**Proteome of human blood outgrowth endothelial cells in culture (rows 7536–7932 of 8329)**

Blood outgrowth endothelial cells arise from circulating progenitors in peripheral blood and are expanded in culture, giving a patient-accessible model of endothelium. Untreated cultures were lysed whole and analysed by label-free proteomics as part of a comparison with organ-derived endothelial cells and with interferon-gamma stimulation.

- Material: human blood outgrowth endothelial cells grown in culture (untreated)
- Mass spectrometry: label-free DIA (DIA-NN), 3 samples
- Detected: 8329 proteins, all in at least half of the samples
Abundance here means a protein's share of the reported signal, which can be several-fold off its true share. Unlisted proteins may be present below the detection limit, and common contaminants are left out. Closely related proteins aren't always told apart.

gene,share (ppm),found in
HDAC10,1.9,3/3
ANKRD12,1.9,3/3
ITPRIPL2,1.9,3/3
OSMR,1.9,3/3
RIOX2,1.9,3/3
MAPK8IP3,1.9,3/3
SERAC1,1.9,3/3
SUPT20H,1.9,3/3
IFI27,1.9,2/3
C1orf21,1.9,2/3
RAB3IL1,1.9,3/3
GORAB,1.9,3/3
CIP2A,1.9,3/3
TADA3,1.9,3/3
PIK3R2,1.9,3/3
ERBB2,1.9,3/3
CLASRP,1.9,3/3
PCDH10,1.9,2/3
NFIX,1.9,2/3
LACC1,1.9,3/3
DSN1,1.9,3/3
C1orf43,1.9,3/3
BLTP1,1.9,3/3
IFT57,1.9,3/3
DUS1L,1.9,3/3
HAUS7,1.9,3/3
OPHN1,1.9,3/3
DHX58,1.9,2/3
RNPEPL1,1.9,3/3
GINM1,1.9,3/3
ZFP64,1.9,3/3
PGAP1,1.9,3/3
RNASEH1,1.9,3/3
METTL25,1.9,3/3
ENTR1,1.8,3/3
CAMKMT,1.8,3/3
DSTYK,1.8,3/3
RILPL2,1.8,3/3
SNRNP48,1.8,3/3
CLCN5,1.8,3/3
FAT1,1.8,3/3
AMIGO2,1.8,3/3
NDUFAF6,1.8,3/3
RNASEH2B,1.8,3/3
FAAP100,1.8,3/3
CLSTN3,1.8,3/3
TRAK2,1.8,3/3
RALGAPA1,1.8,3/3
KBTBD11,1.8,3/3
SERGEF,1.8,3/3
FRMD4B,1.8,3/3
SPICE1,1.8,3/3
SLC39A1,1.8,3/3
GPAM,1.8,3/3
SCAPER,1.8,3/3
NCAPD3,1.8,3/3
PKP2,1.8,2/3
FYB1,1.8,2/3
ARHGAP4,1.8,2/3
RAPGEF4,1.8,3/3
MTO1,1.8,3/3
PRMT2,1.8,2/3
EZH2,1.8,3/3
MEX3A,1.8,3/3
COQ10B,1.8,3/3
SLC46A3,1.8,3/3
IKBKE,1.8,2/3
CPEB4,1.8,3/3
FCHO1,1.8,3/3
TNFAIP8,1.8,3/3
PHF20L1,1.8,3/3
SUPT3H,1.8,3/3
ADAMTSL4,1.8,2/3
STAB2,1.8,3/3
SRSF8,1.8,3/3
FEM1B,1.8,3/3
UTP23,1.8,3/3
FUNDC1,1.8,2/3
ZNF280C,1.8,3/3
CLEC11A,1.8,3/3
ORMDL1,1.8,3/3
CCDC149,1.8,3/3
GPRIN3,1.8,3/3
UBN2,1.8,3/3
EZH1,1.7,3/3
SCARF2,1.7,3/3
ANO8,1.7,3/3
ZBTB38,1.7,3/3
SLC5A6,1.7,3/3
APLF,1.7,3/3
YJU2B,1.7,3/3
TCEAL9,1.7,2/3
MEX3B,1.7,3/3
KATNBL1,1.7,3/3
PKNOX1,1.7,3/3
MMP28,1.7,3/3
PRMT6,1.7,3/3
TBC1D30,1.7,3/3
POLE,1.7,3/3
MIGA1,1.7,3/3
DXO,1.7,2/3
GPRASP2,1.7,3/3
PLEKHJ1,1.7,3/3
ZCCHC4,1.7,3/3
ZNF362,1.7,2/3
RP9,1.7,3/3
PAK1,1.7,2/3
TSTD2,1.7,3/3
NTAQ1,1.7,3/3
PDCD7,1.7,3/3
TK1,1.7,2/3
KLHL36,1.7,3/3
PTOV1,1.7,3/3
IL3RA,1.7,2/3
RAD54L2,1.7,3/3
FMNL1,1.7,3/3
BBS7,1.7,3/3
REPS2,1.7,3/3
TMEM135,1.7,3/3
NDN,1.7,3/3
DYRK1B,1.7,3/3
SSBP4,1.7,3/3
TWNK,1.7,3/3
PAPOLG,1.7,3/3
DIP2C,1.7,3/3
SENP7,1.7,3/3
TXNRD3,1.7,3/3
FAM117B,1.7,3/3
ING1,1.7,2/3
FBXW5,1.6,3/3
IL18R1,1.6,3/3
HAL,1.6,3/3
TRIM37,1.6,3/3
CEP164,1.6,2/3
MALT1,1.6,3/3
ZFAND5,1.6,3/3
KLHL24,1.6,3/3
MDFIC,1.6,3/3
ATRIP,1.6,3/3
PEX12,1.6,3/3
SNX16,1.6,3/3
GLRX2,1.6,2/3
ADCK1,1.6,3/3
FBXL7,1.6,3/3
TADA2B,1.6,3/3
NUDT11,1.6,2/3
BLTP3A,1.6,3/3
TASOR2,1.6,3/3
MEF2A/MEF2C/MEF2D,1.6,3/3
CCDC117,1.6,3/3
NSL1,1.6,2/3
ADAM19,1.6,3/3
ARRDC3,1.6,3/3
CCNL2,1.6,3/3
TRUB2,1.6,3/3
KIAA0513,1.6,2/3
TNFRSF6B,1.6,3/3
ANGEL2,1.6,3/3
MPPE1,1.6,3/3
TCEA2,1.6,2/3
CHML,1.6,3/3
LARP6,1.6,3/3
KAT6A,1.6,3/3
ANKIB1,1.6,3/3
KCT2,1.6,2/3
ABCB1,1.6,2/3
SEMA4B,1.6,2/3
TOP3A,1.6,3/3
TTF1,1.6,3/3
CCSER2,1.6,3/3
PHETA2,1.6,2/3
OMA1,1.6,3/3
AMACR,1.6,3/3
GTF2A2,1.6,3/3
VGLL4,1.6,3/3
RPUSD3,1.6,3/3
FBXL19,1.6,2/3
MFNG,1.6,3/3
NLGN1,1.6,2/3
JAK2,1.6,3/3
MAST2,1.6,2/3
HAUS2,1.6,3/3
ZNF701,1.6,2/3
THAP4,1.6,2/3
OAS1,1.6,2/3
PLXNA4,1.6,2/3
FOXC1,1.6,3/3
KLHL6,1.6,2/3
PRMT7,1.6,3/3
BBS1,1.6,3/3
ADAT1,1.6,3/3
IFT88,1.6,3/3
CPXM2,1.5,2/3
BMI1,1.5,3/3
NUDT22,1.5,2/3
KIF2C,1.5,2/3
RHBDD3,1.5,3/3
TTF2,1.5,3/3
ANKRD46,1.5,3/3
WRN,1.5,3/3
PRR5L,1.5,3/3
IFITM2,1.5,3/3
USP22,1.5,3/3
ANKRD44,1.5,2/3
CHAF1A,1.5,3/3
CHD6,1.5,3/3
RGPD5,1.5,3/3
CDPF1,1.5,3/3
CKLF,1.5,2/3
ARF1,1.5,3/3
ZHX2,1.5,3/3
GNA14,1.5,2/3
CRACR2A,1.5,3/3
RWDD2B,1.5,3/3
CEP120,1.5,3/3
PITPNM3,1.5,3/3
MARCHF7,1.5,3/3
USP31,1.5,3/3
DNAH8,1.5,3/3
RXRA/RXRB,1.5,3/3
C1RL,1.5,3/3
TCTN2,1.5,3/3
DAPK2,1.5,2/3
RC3H2,1.5,3/3
INPP5B,1.5,3/3
ZNF768,1.5,3/3
RBM23,1.5,2/3
SDC4,1.5,3/3
AURKB,1.5,2/3
KLHL12,1.5,3/3
UQCC3,1.5,3/3
RUSC1,1.5,3/3
SGCB,1.5,3/3
SIPA1L2,1.5,3/3
CLMN,1.5,3/3
PMM1,1.5,3/3
ZNF532,1.5,3/3
PHF21A,1.5,3/3
INPP4B,1.5,3/3
SLC25A35,1.5,3/3
NUDT12,1.5,3/3
DDHD1,1.5,3/3
TADA1,1.5,2/3
MCRS1,1.5,3/3
PATZ1,1.5,3/3
NAF1,1.5,3/3
LIPE,1.5,3/3
GPBP1L1,1.5,3/3
KCTD3,1.5,3/3
TSPYL4,1.5,3/3
KLF13,1.5,3/3
SMPDL3B,1.5,2/3
HHEX,1.5,3/3
SPOP,1.5,3/3
BAZ2B,1.5,3/3
NACAD,1.5,3/3
MAML1,1.4,3/3
NDST2,1.4,3/3
C2CD3,1.4,3/3
NABP1,1.4,3/3
RNF115,1.4,3/3
R3HCC1L,1.4,3/3
ICE2,1.4,3/3
MTFMT,1.4,3/3
IFNAR2,1.4,3/3
LCORL,1.4,3/3
LRP8,1.4,3/3
ZHX1,1.4,3/3
AURKA,1.4,2/3
NAV3,1.4,3/3
MAP3K1,1.4,3/3
IFIT1,1.4,2/3
BRWD1,1.4,3/3
LRP5,1.4,3/3
FAM222B,1.4,2/3
ADCY9,1.4,3/3
PIBF1,1.4,3/3
HMGN3,1.4,3/3
JMY,1.4,3/3
TRMT44,1.4,3/3
ATP11B,1.4,3/3
STC2,1.4,3/3
ADCY3,1.4,3/3
HES1,1.4,3/3
SAT2,1.4,3/3
CENPI,1.4,2/3
TONSL,1.4,2/3
TMEM39A,1.4,3/3
NRDE2,1.4,2/3
IFNAR1,1.4,3/3
BLTP3B,1.4,3/3
KANSL3,1.4,3/3
YIPF1,1.4,2/3
F2RL1,1.4,2/3
LDB2,1.4,2/3
ATXN7L3,1.4,3/3
KCTD1,1.4,2/3
POLR3G,1.4,3/3
NBEAL1,1.4,3/3
ALDH8A1,1.4,3/3
PLEKHH3,1.4,3/3
RASA2,1.4,3/3
IDNK,1.4,3/3
RCBTB1,1.4,3/3
PRG4,1.4,3/3
TAF1,1.4,3/3
TLE2,1.4,3/3
SMPD2,1.4,3/3
TBC1D12,1.4,3/3
PXMP4,1.3,3/3
UBE2C,1.3,2/3
RASSF3,1.3,2/3
TBKBP1,1.3,3/3
TMEM127,1.3,2/3
DCAF10,1.3,3/3
COQ8A,1.3,3/3
TLK1,1.3,3/3
FANCI,1.3,3/3
SDCBP2,1.3,3/3
PPFIBP2,1.3,3/3
ZBTB1,1.3,3/3
LTO1,1.3,3/3
UBE2E2,1.3,3/3
PROSER3,1.3,2/3
GTPBP2,1.3,2/3
SLC39A7,1.3,3/3
ZNF792,1.3,3/3
WDR24,1.3,2/3
MED26,1.3,3/3
PARP2,1.3,2/3
LRP6,1.3,3/3
DGCR2,1.3,3/3
NFE2L1,1.3,3/3
TPCN1,1.3,3/3
FBXO9,1.3,3/3
COQ7,1.3,3/3
CNNM4,1.3,3/3
STAP2,1.3,3/3
PRTFDC1,1.3,3/3
ZNF608,1.3,2/3
THAP12,1.3,3/3
ITFG2,1.3,3/3
TPGS1,1.3,2/3
PEX26,1.3,3/3
DOK3,1.3,2/3
PTS,1.3,2/3
SAC3D1,1.3,3/3
APPBP2,1.3,3/3
BLZF1,1.3,3/3
CDC20,1.3,2/3
SLC35D2,1.3,2/3
WWOX,1.3,3/3
FAM193A,1.3,3/3
QSER1,1.3,3/3
ZNF48,1.3,2/3
SDCCAG8,1.2,3/3
KIF7,1.2,3/3
FOXJ2,1.2,3/3
FAM193B,1.2,3/3
ZNF668,1.2,3/3
ZNF511,1.2,3/3
IL10RB,1.2,3/3
ESRRA,1.2,3/3
CFAP157,1.2,3/3
SECISBP2,1.2,3/3
MCUR1,1.2,3/3
SMIM7,1.2,2/3
TAF5L,1.2,3/3
NKIRAS1,1.2,3/3
TAB3,1.2,3/3
NRG1,1.2,3/3
MAPDA,1.2,3/3
PTPRS,1.2,2/3
HAO2,1.2,2/3
ING3,1.2,2/3
FOXP4,1.2,3/3
LENG9,1.2,2/3
ABRAXAS1,1.2,3/3
FAM76A,1.2,3/3
FEZ1,1.2,2/3
MRM2,1.2,3/3
SESN1,1.2,3/3
SH3BP5L,1.2,3/3
GPATCH1,1.2,3/3
CNTROB,1.2,3/3
WDR41,1.2,3/3
FBRS,1.2,3/3
ATAD2B,1.2,3/3
ZNF277,1.2,3/3
SYDE1,1.2,3/3
MTRF1L,1.2,3/3
IRF6,1.2,2/3
METTL8,1.2,3/3
CEP350,1.2,3/3
GBP7/GBP4,1.2,3/3
BRF1,1.2,2/3
MARK4,1.2,3/3